Ribonuclease H2 subunit B wHTH domain-containing protein (CELE_F21D5.6), Caenorhabditis elegans

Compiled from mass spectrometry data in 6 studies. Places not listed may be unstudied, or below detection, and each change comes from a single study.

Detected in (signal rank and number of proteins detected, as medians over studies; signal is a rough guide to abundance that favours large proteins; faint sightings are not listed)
whole animal | #3300 of 5500 (2 studies)
whole organism | #3500 of 5200 (2 studies, 3500 to 3600)

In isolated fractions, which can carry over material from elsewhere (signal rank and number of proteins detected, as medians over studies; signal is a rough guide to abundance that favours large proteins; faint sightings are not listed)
whole-animal lysate, insoluble fraction | #400 of 2700 (1 study)

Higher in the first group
cisplatin (300 ug/ml, 6 h) vs untreated, in sek-1 mutants — 1-day-old adult Caenorhabditis elegans sek-1 mutant worms — 1.4x (n=4)

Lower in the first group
added Sip1 vs no added chaperone — insoluble fraction of lysate from non-synchronized hsp-17 deletion Caenorhabditis elegans heated at 37 °C — 5.4x (n=4)